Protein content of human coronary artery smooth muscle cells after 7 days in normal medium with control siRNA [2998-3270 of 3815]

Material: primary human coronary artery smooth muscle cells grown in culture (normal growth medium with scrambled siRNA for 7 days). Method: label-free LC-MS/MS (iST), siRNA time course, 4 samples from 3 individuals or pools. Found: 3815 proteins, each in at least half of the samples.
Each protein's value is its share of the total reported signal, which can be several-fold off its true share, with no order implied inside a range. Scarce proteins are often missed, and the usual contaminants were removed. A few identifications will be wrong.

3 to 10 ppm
Id	Accession
A0A2R8Y455	A0A2R8Y455
A8K0C2	A8K0C2
A8K0R1	A8K0R1
A8K9A4	A8K9A4
AACS	Q86V21
AAMP	C9JEH3
ABHD12	Q8N2K0
AF1Q	Q6FGF7
AGRN	O00468
AMPD3	Q01432
ANTXR2	P58335
ANXA8L1	Q5VT79
ARHGEF10	O15013
ATAD1	Q8NBU5
ATP11C	Q8NB49
B0AZQ4	B0AZQ4
B0S7P4	B0S7P4
B2R5N4	B2R5N4
B2R6J3	B2R6J3
B2R6S4	B2R6S4
B2R720	B2R720
B2R739	B2R739
B2R7T2	B2R7T2
B3GNT6	A0A024R5F9
B3KMR5	B3KMR5
B3KR97	B3KR97
B3KUB6	B3KUB6
B4DDK9	B4DDK9
B4DGG0	B4DGG0
B4DTK7	B4DTK7
B4E2P4	B4E2P4
B4E3F2	B4E3F2
B7Z3V1	B7Z3V1
BCAS2	B2R7W3
BIN3	D3DSR7
BMP2K	Q9NSY1
C19orf25	K7EK56
CAMSAP2	Q08AD1
CC2D1A	Q6P1N0
CD2BP2	A0A024QZC1
CDK4	P11802
CFAP36	Q96G28
CHERP	J3QK89
CLPB	Q9H078
CNOT3	A0A024R4R3
COG7	P83436
CORO7-PAM16	A0A0A6YYL4
CPNE8	Q86YQ8
CSTF3	Q12996
CUX1	P39880
CYFIP2	Q96F07
DCAF7	P61962
DHX30	Q7L2E3
DKFZp762L185	Q69YJ3
DSG2	Q14126
EHBP1L1	Q8N3D4
EIPR1	A8MUM1
ENTPD1	P49961
EPM2AIP1	Q7L775
EPS8L2	Q9H6S3
ERBIN	Q96RT1
FKBP5	Q13451
FLJ00144	Q8TEP9
FLJ10769	A0A024RDX4
FNBP1L	S4R347
GALE	Q14376
GALM	Q96C23
GAS6	Q14393
GET4	Q7L5D6
GNG2	G3V2N0
GNL3	Q9BVP2
GOLM1	Q8NBJ4
GPN1	Q9HCN4
GPR107	Q5VW38
HABP4	Q5JVS0
HEL-9	V9HVX6
HIKESHI	Q53FT3
HMBS	P08397
HNRPLL	A0A0S2Z5U3
HS1BP3	Q53T59
HSPA14	Q0VDF9
IDH3B	A0A087WZN1
IDH3G	P51553
IFT27	Q9BW83
INA	Q16352
ISOC2	Q96AB3
ITPR3	Q14573
JAK1	P23458
JMJD6	A0A0S2PZM4
KDELR3	A0A024R1R0
KIAA0971	A0A024R419
KLC4	Q9NSK0
LARP4	Q71RC2
LARP6	Q9BRS8
LIMCH1	G5EA03
LRP10	Q7Z4F1
MAK16	Q9BXY0
MAN1B1	Q9UKM7
MARCHF5	Q9NX47
MCM3	A0A0S2Z4T1
MECP2	E9LUH4
MELTF	P08582
MFAP1	P55081
MFAP4	K7ES70
MFSD10	D6RE79
MKRN2	Q9H000
MOCS2	O96007
MRPL38	Q96DV4
MRPL39	Q9NYK5
MRPL41	Q8IXM3
MRPS34	C9JJ19
MRTO4	Q9UKD2
MT2A	P02795
MTR	B7ZLW8
MYD88	A0A0A0MST0
MYO10	A0A0A0MQX1
MYO5A	F8W6H6
NDUFB5	H0Y886
NECAP1	Q8NC96
NELFE	P18615
NIPSNAP2	O75323
NOLC1	A0A0A0MRM9
NOTCH3	Q9UM47
NR3C1	E5KQF6
NUDT1	P36639
NUDT16	Q96DE0
NUP88	Q99567
OVCA2	Q8WZ82
PARVB	Q9HBI1
Pe7Fe14	W0S1J7
PIK3C2A	L7RRS0
PIP4K2B	P78356
PIR	A0A024RBX6
PLA2G15	Q8NCC3
PMM1	A0A024R1U5
PODN	Q7Z5L7
PPAT	A8K4H7
PPCS	Q9HAB8
PPP6R1	Q9UPN7
PRXL2A	Q9BRX8
PWP1	Q13610
PXK	Q7Z7A4
Q6LAF9	Q6LAF9
Q8NFH9	Q8NFH9
QNG1	Q5T6V5
RAB12	Q6IQ22
RAE1	E9PQ57
RBMS1	A0A0S2Z4B3
RDH14	Q9HBH5
REPS1	Q96D71
RFC4	P35249
RHBDF1	Q96CC6
RPP30	P78346
RPS4Y1	P22090
SACS	Q9NZJ4
SCRN3	Q0VDG4
SDC4-ROS1_S4	M1VKI3
SEC14L2	A0A024R1I5
SERPINF1	P36955
SIDT2	C9JBG5
SLC9A6	A0A0D9SGH0
SMARCE1	Q969G3
SMC1A	Q14683
SORD	Q00796
SPTLC2	A0A024R6H1
SSH3	A0A024R5J4
SSU72	Q9NP77
STXBP5	Q5T5C0
TBC1D23	Q9NUY8
TBK1	Q9UHD2
TFCP2	A0A024R120
THSD4	Q6ZMP0
TMEM222	Q9H0R3
TMF1	P82094
TNRC5	A0A024RD07
TPRG1L	Q5T0D9
TPST1	A0A024RDK9
TUSC3	Q13454
TXNIP	A0A024R4B7
TXNL4A	P83876
UBE2D4	A0A024RA90
UNC84A	A4D2Q0
UQCC2	Q9BRT2
USE1	Q9NZ43
VPS13C	Q709C8
XXYLT1	Q8NBI6
ZC3H14	Q6PJT7

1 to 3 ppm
Gene	Accession
A8K237	A8K237
ACSF2	Q96CM8
AFDN	J3KN01
AKAP13	A0A2X0SF55
ARIH1	Q9Y4X5
ARMC1	Q9NVT9
ATL1	A0A0S2Z5B0
B2R6X6	B2R6X6
B2R728	B2R728
B3KRW4	B3KRW4
B7Z3U1	B7Z3U1
BACC1	Q8IXM2
BECN1	Q14457
BIRC6	Q9NR09
BLK	Q05D26
BSDC1	Q9NW68
CALCOCO2	Q13137
CDC42EP4	Q9H3Q1
CHPF	Q8IZ52
CNBP	P62633
CUL4A	Q13619
DERL1	A0A024R9G3
DKFZp686A13234	Q6MZS5
DNAAF5	Q86Y56
DVL3	Q92997
EIF4EBP2	A0A024QZM3
HAPLN1	A0A024RAK9
HDAC7	J3KPH8
HEATR1	B2RWN5
HTATSF1	O43719
IFITM1	A0A024R210
IRF2BP2	Q7Z5L9
KATNAL1	B2RDY3
LEMD3	Q9Y2U8
LOXL1	Q08397
LPIN1	Q14693
LRCH4	O75427
LSM14A	Q8ND56
MICU1	A0A286YF11
MIPEP	Q99797
MIX23	Q4VC31
MLF2	Q5U0N1
MOSPD2	Q8NHP6
MRPL37	Q9BZE1
MRPL4	X6RAY8
MRPL46	Q9H2W6
NUDCD1	Q96RS6
OSGEP	Q9NPF4
PARN	O95453
PEX19	A0A0S2Z497
PIK3C3	A0A1W2PS05
PKN2	Q16513
PMPCA	Q10713
POLDIP2	Q9Y2S7
POLR2M	E9PSG9
PRKAG1	P54619
PRKAG2	A0A090N8Q6
PSEN1	A0A218KGN3
PTEN	A0A024QYR6
PTPRG	P23470
PUS1	Q9Y606
Q96GD7	Q96GD7
RABL6	H0Y4Z8
RANBP9	Q96S59
RBM15	Q96T37
RIPK1	Q13546
RMDN2	Q96LZ7
RRM1	P23921
RRP9	O43818
RTF2	A0A0A0MQR2
RTN2	O75298
SART1	O43290
SFRP4	Q6FHJ7
SLC35A4	L0R6Q1
SPECC1	Q5M775
SSH1	Q8WYL5
STX18	Q9P2W9
SYBL1	A0A024R074
TAMM41	Q96BW9
TANC1	Q9C0D5
TBCEL-TECTA	A0A2R8YFB7
TMUB1	Q9BVT8
UAP1L1	Q3KQV9
UBE4B	O95155
UBXN7	O94888
WDR26	Q9H7D7